Gallus gallus 116 kDa U5 small nuclear ribonucleoprotein component (EFTUD2) [Q5F3X4]

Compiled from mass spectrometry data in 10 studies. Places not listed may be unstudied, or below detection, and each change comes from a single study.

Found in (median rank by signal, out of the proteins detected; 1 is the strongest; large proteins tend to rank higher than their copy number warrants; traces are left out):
- DT40 cells | rank 220 of 5100 (2 studies, 190 to 250)
- bursa of Fabricius (Gallus gallus with Reticuloendotheliosis virus) | rank 240 of 5600 (1 study)
- midbrain | rank 420 of 5800 (1 study)
- chondrogenic micromass culture | rank 550 of 5900 (1 study)
- DF-1 cells (Gallus gallus with Infectious bursal disease virus) | rank 460 of 2900 (1 study)
- DF-1 cells | rank 500 of 2800 (1 study)
- brain | rank 960 of 6300 (1 study)
- embryonic fibroblasts | rank 920 of 2300 (1 study)
- liver | rank 1700 of 5300 (1 study)

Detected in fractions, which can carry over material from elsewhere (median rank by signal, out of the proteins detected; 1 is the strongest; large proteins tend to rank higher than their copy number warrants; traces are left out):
- DT40 cells, chromatin | rank 300 of 4200 (1 study)

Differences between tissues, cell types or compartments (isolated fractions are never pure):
- Gallus gallus embryo cells | migrasomes (collagen) vs cell body | 1.4× lower (n=3)